## TG 18:1_33:3

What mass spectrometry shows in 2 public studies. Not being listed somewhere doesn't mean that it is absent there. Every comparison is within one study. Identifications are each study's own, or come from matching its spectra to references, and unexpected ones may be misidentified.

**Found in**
• blood plasma (Homo sapiens); 1 study
• blood plasma (Mus musculus); 1 study

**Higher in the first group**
• plasma of mice bearing A375 human melanoma xenografts; long-chain triglyceride ketogenic diet vs control diet: 1.9x (n=11)
• plasma of mice bearing WM3000 human melanoma xenografts; long-chain triglyceride ketogenic diet vs control diet: 2.5x (n=12)
• plasma of mice bearing WM3000 human melanoma xenografts; LCT-MCT ketogenic diet vs control diet: 2.6x (n=12)
• plasma of mice bearing WM47 human melanoma xenografts; long-chain triglyceride ketogenic diet vs control diet: 1.6x (n=7)